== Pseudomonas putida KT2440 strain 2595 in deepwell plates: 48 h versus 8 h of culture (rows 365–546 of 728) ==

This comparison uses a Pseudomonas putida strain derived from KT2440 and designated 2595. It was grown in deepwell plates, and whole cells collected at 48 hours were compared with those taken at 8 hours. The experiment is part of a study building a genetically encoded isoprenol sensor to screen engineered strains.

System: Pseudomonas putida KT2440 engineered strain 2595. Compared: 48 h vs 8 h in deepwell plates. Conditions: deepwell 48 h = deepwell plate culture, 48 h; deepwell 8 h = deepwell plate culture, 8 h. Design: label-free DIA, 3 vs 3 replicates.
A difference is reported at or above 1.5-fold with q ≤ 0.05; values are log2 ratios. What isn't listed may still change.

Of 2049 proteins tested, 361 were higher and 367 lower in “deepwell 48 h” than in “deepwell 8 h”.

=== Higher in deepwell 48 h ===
Cold-shock domain family protein (PP_1209) [Q88NJ8]: +1.3, 3/3 agree, q=0.04; Anhydro-N-acetylmuramic acid kinase (anmK) [Q88QQ4]: +1.3, 3/3 agree, q=0.02; Copper chaperone PCu(A)C (PP_4836) [Q88DI9]: +1.3, 3/3 agree, q=0.0003; Isovaleryl-CoA dehydrogenase (ivd) [Q88FM5]: +1.3, 3/3 agree, q=4e-05; Membrane protein, putative (PP_0426) [Q88QR2]: +1.3, 3/3 agree, q=0.004; Xenobiotic reductase A (xenA) [Q88NF7]: +1.3, 3/3 agree, q=0.01; Carbon-nitrogen hydrolase family protein (PP_0382) [Q88QV2]: +1.3, 3/3 agree, q=0.0004; Histidine kinase (phoQ) [Q88NM0]: +1.2, 3/3 agree, q=7e-05; Alpha-1,4-glucan:maltose-1-phosphate maltosyltransferase (glgE) [Q88FM9]: +1.2, 3/3 agree, q=6e-05; Esterified fatty acid cis/trans isomerase (cti) [Q88KB4]: +1.2, 3/3 agree, q=0.02; Ubiquinol oxidase subunit II, cyanide insensitive (cioB) [Q88E18]: +1.2, 3/3 agree, q=0.005; Coenzyme PQQ synthesis protein B (pqqB) [Q88QV5]: +1.2, 3/3 agree, q=0.0007; L-serine dehydratase, iron-sulfur-dependent, single chain form (sda-2) [Q88P66]: +1.2, 3/3 agree, q=0.003.
3-octaprenyl-4-hydroxybenzoate carboxy-lyase (ubiD) [Q88CG8]: +1.2, 3/3 agree, q=0.002; 3-ketoacyl-CoA thiolase (fadAx) [Q88KS4]: +1.2, 3/3 agree, q=0.0003; Monooxygenase subunit, putative (PP_3644) [Q88GS4]: +1.2, 3/3 agree, q=0.02; Thiopurine S-methyltransferase (tpm) [Q88LQ9]: +1.2, 3/3 agree, q=0.005; MaoC domain protein (PP_0580) [Q88QB4]: +1.2, 3/3 agree, q=0.006; Glutathione S-transferase family protein (PP_2474) [Q88K19]: +1.2, 3/3 agree, q=0.0002; Acetyltransferase, GNAT family (PP_3232) [Q88HX1]: +1.2, 3/3 agree, q=0.0003; VWA domain-containing protein (PP_4574) [Q88E92]: +1.2, 3/3 agree, q=0.02; High frequency lysogenization protein HflD homolog (hflD) [Q88FR8]: +1.2, 3/3 agree, q=0.03; Acyl-CoA dehydrogenase, putative (PP_4780) [Q88DP4]: +1.1, 3/3 agree, q=0.004; MaoC domain protein (PP_4817) [Q88DK8]: +1.1, 3/3 agree, q=0.0003; Amidohydrolase 3 domain-containing protein (PP_5252) [Q88CC9]: +1.1, 3/3 agree, q=0.0004; Acetyltransferase, GNAT family (PP_3289) [Q88HR4]: +1.1, 3/3 agree, q=0.01.
Universal stress protein family (PP_3237) [Q88HW6]: +1.1, 3/3 agree, q=0.007; Transcriptional regulator, PadR family (PP_1057) [Q88NZ6]: +1.1, 3/3 agree, q=8e-05; Rhs-related protein (PP_3108) [Q88I91]: +1.1, 3/3 agree, q=5e-06; Histidine kinase (kdpD) [Q88FD9]: +1.1, 3/3 agree, q=0.02; D-arabinose 1-dehydrogenase (PP_4932) [Q88D95]: +1.1, 3/3 agree, q=0.03; Catalase-peroxidase (katG) [Q88GQ0]: +1.1, 3/3 agree, q=5e-06; DUF1795 domain-containing protein (PP_3107) [Q88I92]: +1.1, 3/3 agree, q=0.0004; Sensory box protein (PP_0386) [Q88QU8]: +1.1, 3/3 agree, q=0.04; CBS domain protein (PP_0202) [Q88RD0]: +1.1, 3/3 agree, q=0.0003; UvrABC system protein B (uvrB) [Q88LF9]: +1.1, 3/3 agree, q=0.05; Uncharacterized protein (PP_3611) [Q88GV6]: +1.1, 3/3 agree, q=9e-06; CHAD domain-containing protein (PP_2307) [Q88KI3]: +1.1, 3/3 agree, q=0.008; Alcohol dehydrogenase, zinc-containing (PP_1816) [Q88LW1]: +1.1, 3/3 agree, q=0.001.
Arginine/ornithine antiporter (arcD) [Q88P51]: +1.1, 3/3 agree, q=0.0002; Glucose-6-phosphate 1-dehydrogenase (zwf-2) [Q88FP7]: +1.1, 3/3 agree, q=0.04; L-lactate dehydrogenase (lldD) [Q88DT3]: +1.1, 3/3 agree, q=0.0004; Aerotaxis receptor, putative (PP_4521) [Q88EE4]: +1.1, 3/3 agree, q=0.005; Uricase/urate oxidase (PP_3099) [Q88IA0]: +1.0, 3/3 agree, q=9e-06; Heat shock protein, HSP20 family (PP_3234) [Q88HW9]: +1.0, 3/3 agree, q=3e-05; Isocitrate dehydrogenase (icd) [Q88FS2]: +1.0, 3/3 agree, q=2e-05; Acetyltransferase, GNAT family (PP_5344) [Q88C39]: +1.0, 3/3 agree, q=0.01; FAD dependent oxidoreductase domain-containing protein (PP_4931) [Q88D96]: +1.0, 3/3 agree, q=0.01; Toluene-tolerance protein (ttg2E) [Q88P90]: +1.0, 3/3 agree, q=0.02; Phytochrome family protein, putative (PP_2356) [Q88KD4]: +1.0, 3/3 agree, q=0.0003; D-amino acid dehydrogenase 2 (dadA2) [Q88CB1]: +1.0, 3/3 agree, q=0.005; Pyrroloquinoline-quinone synthase (pqqC) [Q88QV6]: +1.0, 3/3 agree, q=3e-05.
NAD-binding protein, putative (PP_1392) [Q88N24]: +1.0, 3/3 agree, q=0.0005; Type VI secretion system baseplate subunit TssK (PP_3093) [Q88IA6]: +1.0, 3/3 agree, q=0.0005; Elongation factor G 2 (fusB) [Q88FI4]: +1.0, 3/3 agree, q=6e-05; 2-hydroxychromene-2-carboxylate isomerase, putative (PP_2882) [Q88IW7]: +1.0, 3/3 agree, q=0.03; LysM domain protein (PP_0258) [Q88R76]: +1.0, 3/3 agree, q=5e-06; Polyphosphate kinase-2-related domain-containing protein (PP_1752) [Q88M23]: +1.0, 3/3 agree, q=3e-05; Transcriptional regulatory protein PhoP (phoP) [Q88NM1]: +1.0, 3/3 agree, q=1e-05; Aminomethyltransferase (gcvT) [Q88CI7]: +1.0, 3/3 agree, q=9e-05; Organic hydroperoxide resistance protein (ohr) [Q88LR9]: +1.0, 3/3 agree, q=2e-05; Acyl-CoA dehydrogenase, putative (PP_1893) [Q88LN6]: +1.0, 3/3 agree, q=7e-05; DUF883 domain-containing protein (PP_2105) [Q88L30]: +1.0, 3/3 agree, q=1e-05; Poly(A) polymerase I (pcnB) [Q88DX1]: +1.0, 3/3 agree, q=0.0005; DNA-binding response regulator UhpA (uhpA) [Q88QS8]: +1.0, 3/3 agree, q=0.03.
UPF0229 protein PP_0396 (PP_0396) [P59351]: +1.0, 3/3 agree, q=6e-05; Sensory box histidine kinase/response regulator (PP_3546) [Q88H19]: +1.0, 3/3 agree, q=0.002; Cbb3-type cytochrome c oxidase subunit (ccoP-2) [Q88F41]: +1.0, 3/3 agree, q=0.0004; PqqA peptide cyclase (pqqE) [Q88QV8]: +1.0, 3/3 agree, q=0.04; Protein-export protein SecB (secB) [Q88CX7]: +1.0, 3/3 agree, q=3e-05; Arsenical resistance protein ArsH, putative (PP_1927) [Q88LK4]: +1.0, 3/3 agree, q=0.01; Alginate biosynthesis protein PprA (pprA) [Q88RE6]: +1.0, 3/3 agree, q=0.0002; Trehalose synthase, putative (PP_4059) [Q88FN0]: +1.0, 3/3 agree, q=9e-05; 3-oxoacyl-(Acyl-carrier-protein) reductase (PP_0581) [Q88QB3]: +1.0, 3/3 agree, q=0.0005; 3-deoxy-D-manno-octulosonic-acid transferase (kdtA) [Q88D99]: +1.0, 3/3 agree, q=0.02; Iron-sulfur cluster-binding protein (PP_4259) [Q88F40]: +0.9, 3/3 agree, q=0.0001; Polysaccharide biosynthesis protein (wbpM) [Q88LX2]: +0.9, 3/3 agree, q=0.04; Probable efflux pump outer membrane protein TtgC (ttgC) [Q88N32]: +0.9, 3/3 agree, q=0.0002.
Magnesium chelatase, subunit ChII (PP_3506) [Q88H59]: +0.9, 3/3 agree, q=0.04; Penicillin-binding protein 1B (mrcB) [Q88DY5]: +0.9, 3/3 agree, q=0.005; Peptide methionine sulfoxide reductase MsrA (msrA) [Q88QZ8]: +0.9, 3/3 agree, q=9e-05; UDP-N-acetylmuramoylalanine--D-glutamate ligase (murD) [Q88N78]: +0.9, 3/3 agree, q=0.002; Succinylglutamate desuccinylase (astE) [Q88EI7]: +0.9, 3/3 agree, q=0.0003; PhnA protein (phnA) [Q88Q12]: +0.9, 3/3 agree, q=0.03; Lactoylglutathione lyase (gloA) [Q88GF8]: +0.9, 3/3 agree, q=0.0003; Response regulator/sensor histidine kinase (PP_3758) [Q88GG6]: +0.9, 3/3 agree, q=0.005; Methyl-accepting chemotaxis protein McpA (mcpA) [Q88KP1]: +0.9, 3/3 agree, q=0.01; Oxygen-independent coproporphyrinogen III oxidase, putative (PP_5101) [Q88CS9]: +0.9, 3/3 agree, q=0.005; DUF883 domain-containing protein (PP_2189) [Q88KV0]: +0.9, 3/3 agree, q=6e-05; Glycosyl hydrolase, putative (PP_4053) [Q88FN6]: +0.9, 3/3 agree, q=0.03; ATP-dependent dethiobiotin synthetase BioD (bioD) [Q88QW8]: +0.9, 3/3 agree, q=0.0003.

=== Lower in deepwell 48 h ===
Methylthioribose-1-phosphate isomerase (mtnA) [Q88M09]: -1.5, 3/3 agree, q=0.01; Ribonucleoside-diphosphate reductase subunit beta (nrdB) [Q88NN0]: -1.5, 3/3 agree, q=2e-06; Cell division protein FtsZ (ftsZ) [Q59692]: -1.5, 3/3 agree, q=2e-06; Precorrin-2 C20-methyltransferase (cobI) [Q88DJ8]: -1.5, 2/2 agree, q=0.004; Alkansulfonate monooxygenase, putative (PP_3219) [Q88HY4]: -1.5, 2/2 agree, q=0.008; 1-(5-phosphoribosyl)-5-[(5-phosphoribosylamino)methylideneamino] imidazole-4-carboxamide isomerase (hisA) [Q88R42]: -1.4, 3/3 agree, q=3e-05; DNA-binding response regulator GacA (gacA) [Q88FJ6]: -1.4, 3/3 agree, q=0.0006; DUF465 domain-containing protein (PP_4593) [Q88E73]: -1.4, 3/3 agree, q=0.03; Glucose-1-phosphate thymidylyltransferase (rmlA) [Q88LZ3]: -1.4, 3/3 agree, q=0.0008; Rod shape determining protein MreC (mreC) [Q88PB6]: -1.4, 3/3 agree, q=0.02; Branched-chain amino acid ABC transporter, ATP-binding protein (braG) [Q88NR8]: -1.4, 3/3 agree, q=0.04; Transcriptional regulator, Cro/CI family (PP_0852) [Q88PJ8]: -1.4, 3/3 agree, q=0.0007; Transcriptional regulator, LysR family (PP_2436) [Q88K55]: -1.4, 3/3 agree, q=0.03; Cytochrome b561 (PP_2010) [Q88LC5]: -1.4, 2/2 agree, q=0.02; DUF3144 domain-containing protein (PP_2053) [Q88L82]: -1.4, 3/3 agree, q=0.02; Ribulose-phosphate 3-epimerase (rpe) [Q88QS3]: -1.4, 3/3 agree, q=6e-05.
Branched-chain amino acid ABC transporter, periplasmic amino acid-binding protein (braC) [Q88NR4]: -1.3, 3/3 agree, q=3e-05; Ribosomal RNA small subunit methyltransferase B (rsmB) [Q88RR3]: -1.3, 3/3 agree, q=0.006; Lipoprotein, putative (PP_5165) [Q88CL5]: -1.3, 3/3 agree, q=0.002; Glutathione reductase (gor) [Q88GA5]: -1.3, 3/3 agree, q=0.004; Cyclic pyranopterin monophosphate synthase (moaC) [Q88NC0]: -1.3, 3/3 agree, q=0.01; Uncharacterized protein (PP_1397) [Q88N19]: -1.3, 2/2 agree, q=0.05; Motility protein, MotA family (PP_4905) [Q88DC2]: -1.3, 2/2 agree, q=0.02; D-2-hydroxyglutarate dehydrogenase (ydiJ) [Q88EH0]: -1.3, 3/3 agree, q=0.001; 23S rRNA (uracil(1939)-C(5))-methyltransferase RlmD (rlmD) [Q88MB9]: -1.3, 3/3 agree, q=0.007; Gluconokinase (gnuK) [Q88HE4]: -1.3, 3/3 agree, q=2e-05; Thiol:disulfide interchange protein DsbC (dsbC) [Q88MU9]: -1.3, 3/3 agree, q=0.006; Arsenate reductase (arsC-2) [Q88LK3]: -1.3, 2/2 agree, q=0.008; Geranyltranstransferase (ispA) [Q88QG6]: -1.3, 3/3 agree, q=0.003; Transporter, NCS1 nucleoside transporter family (PP_4035) [Q88FQ2]: -1.3, 3/3 agree, q=0.004; 2-dehydro-3-deoxyphosphogluconate aldolase/4-hydroxy-2-oxoglutarate aldolase (eda) [Q88P29]: -1.3, 3/3 agree, q=6e-05; Histidine kinase (cheA) [Q88EW4]: -1.3, 3/3 agree, q=0.0001.
Uncharacterized protein (PP_1717) [Q88M57]: -1.3, 2/2 agree, q=0.01; Peptidyl-prolyl cis-trans isomerase (ppiA) [Q88EC5]: -1.2, 3/3 agree, q=0.0007; Helicase, SNF2/RAD54 family (PP_2146) [Q88KZ3]: -1.2, 2/2 agree, q=0.03; 5-formyltetrahydrofolate cyclo-ligase (PP_5203) [Q88CH8]: -1.2, 3/3 agree, q=0.04; Thioredoxin reductase (trxB) [Q88PR2]: -1.2, 3/3 agree, q=2e-05; Lipid/polyisoprenoid-binding YceI-like domain-containing protein (PP_0891) [Q88PF9]: -1.2, 3/3 agree, q=0.004; Isoquinoline 1-oxidoreductase, alpha subunit, putative (PP_3621) [Q88GU6]: -1.2, 2/2 agree, q=0.02; Phosphatase, YrbI family (PP_0956) [Q88P96]: -1.2, 3/3 agree, q=0.0009; Cold-shock domain family protein (PP_1099) [Q88NV5]: -1.2, 3/3 agree, q=7e-06; Large ribosomal subunit protein uL29 (rpmC) [Q88QM7]: -1.2, 3/3 agree, q=0.0009; Ferric siderophore transport system, periplasmic binding protein TonB (tonB) [Q88C75]: -1.2, 3/3 agree, q=0.02; 2,3,4,5-tetrahydropyridine-2,6-dicarboxylate N-succinyltransferase (dapD) [Q88MP1]: -1.1, 3/3 agree, q=0.003; Phosphomannomutase/phosphoglucomutase (algC) [Q88C93]: -1.1, 3/3 agree, q=0.0002; Ferredoxin 1 (fdxA) [P0A122]: -1.1, 3/3 agree, q=0.01; Phenazine biosynthesis protein, PhzF family (PP_4315) [Q88EY5]: -1.1, 3/3 agree, q=0.0003; Acetolactate synthase, catabolic, putative (PP_1157) [Q877U6]: -1.1, 3/3 agree, q=0.0001.
SPOR domain-containing protein (PP_5077) [Q88CV3]: -1.1, 3/3 agree, q=0.0002; Phosphomannomutase (xanA) [Q88LZ9]: -1.1, 3/3 agree, q=0.001; Quorum-sensing-regulated virulence factor (PP_1633) [Q88ME0]: -1.1, 3/3 agree, q=0.04; Oxidoreductase, putative (PP_3174) [Q88I28]: -1.1, 2/2 agree, q=0.009; Cbb3-type cytochrome c oxidase subunit (ccoP-1) [Q88F46]: -1.1, 3/3 agree, q=2e-05; HTH-type transcriptional regulator PtxS (ptxS) [Q88HH7]: -1.1, 3/3 agree, q=0.0001; Nicotinate-nucleotide pyrophosphorylase (nadC) [Q88PR1]: -1.1, 3/3 agree, q=0.001; Orotate phosphoribosyltransferase (pyrE) [Q88C92]: -1.1, 3/3 agree, q=6e-05; Glutamate--cysteine ligase (gshA) [Q88R90]: -1.1, 3/3 agree, q=0.007; DUF4399 domain-containing protein (PP_5156) [Q88CM4]: -1.0, 3/3 agree, q=0.0008; Rrf2 family protein (PP_0841) [Q88PK9]: -1.0, 2/2 agree, q=0.02; AMP nucleosidase (PP_1631) [Q88ME2]: -1.0, 3/3 agree, q=0.003; Amino acid ABC transporter, periplasmic amino acid-binding protein, putative (PP_0657) [Q88Q41]: -1.0, 3/3 agree, q=0.005; 3-isopropylmalate dehydrogenase (leuB) [Q88LE5]: -1.0, 3/3 agree, q=7e-05; Imelysin-like domain-containing protein (PP_0909) [Q88PE1]: -1.0, 3/3 agree, q=0.0003; Alcohol dehydrogenase, zinc-containing (PP_1720) [Q88M54]: -1.0, 3/3 agree, q=0.004.
Glycine betaine/carnitine/choline ABC transporter, periplasmic binding protein, putative (PP_0870) [Q88PI0]: -1.0, 3/3 agree, q=0.006; Nucleoprotein/polynucleotide-associated enzyme (PP_1658) [Q88MB6]: -1.0, 3/3 agree, q=0.007; MutT/nudix family protein (PP_4013) [Q88FS0]: -1.0, 3/3 agree, q=0.02; Polyamine-transporting ATPase (potG) [Q88CK1]: -1.0, 3/3 agree, q=0.004; HTH tetR-type domain-containing protein (PP_1941) [Q88LJ1]: -1.0, 3/3 agree, q=0.03; Thioredoxin (trx-2) [Q88CG6]: -0.9, 3/3 agree, q=3e-05; Ribose operon repressor (rbsR) [Q88K35]: -0.9, 3/3 agree, q=0.03; Dipeptide ABC transporter, ATP-binding protein (dppF) [Q88PH2]: -0.9, 3/3 agree, q=0.01; Glutaminase-asparaginase (ansB) [Q88K39]: -0.9, 3/3 agree, q=6e-05; FAD assembly factor SdhE (sdhE) [Q88MZ4]: -0.9, 3/3 agree, q=0.03; Glycosyl transferase WbpZ (wbpZ) [Q88LX5]: -0.9, 3/3 agree, q=0.05; Hydrolase, putative (PP_1126) [Q88NS8]: -0.9, 2/2 agree, q=0.05; Sensory box protein/response regulator (PP_4959) [Q88D68]: -0.9, 3/3 agree, q=0.02; Methionine biosynthesis protein (metW) [Q88CT2]: -0.9, 3/3 agree, q=0.004; Peptide ABC transporter, periplamic peptide-binding protein (PP_4147) [Q88FF0]: -0.9, 3/3 agree, q=0.004; Large ribosomal subunit protein bL28 (rpmB) [Q88C99]: -0.9, 3/3 agree, q=7e-06.
L-seryl-tRNA(Sec) selenium transferase (selA) [Q88QJ8]: -0.9, 3/3 agree, q=0.0002; N-succinylarginine dihydrolase (astB) [Q88EI5]: -0.9, 3/3 agree, q=0.01; Nicotinate phosphoribosyltransferase (pncB) [Q88DF7]: -0.9, 3/3 agree, q=0.01; GDP-mannose 4,6-dehydratase (gmd) [Q88LX8]: -0.9, 3/3 agree, q=0.002; tRNA (guanine-N(1)-)-methyltransferase (trmD) [Q88MV4]: -0.9, 3/3 agree, q=0.04; N-acetyl-gamma-glutamyl-phosphate reductase 2 (argC2) [P59308]: -0.9, 3/3 agree, q=0.01; Glycine betaine/L-proline ABC transporter, ATP-binding subunit (PP_0294) [Q88R40]: -0.9, 3/3 agree, q=0.03; ThiJ/PfpI family protein (PP_0893) [Q88PF7]: -0.8, 3/3 agree, q=0.0004; Heavy metal translocating P-type ATPase (PP_0586) [Q88QA8]: -0.8, 3/3 agree, q=0.0007; Type I restriction-modification system, S subunit (hsdS) [Q88DS7]: -0.8, 3/3 agree, q=0.02; Shikimate dehydrogenase (NADP(+)) (aroE-1) [Q88RQ5]: -0.8, 3/3 agree, q=0.002.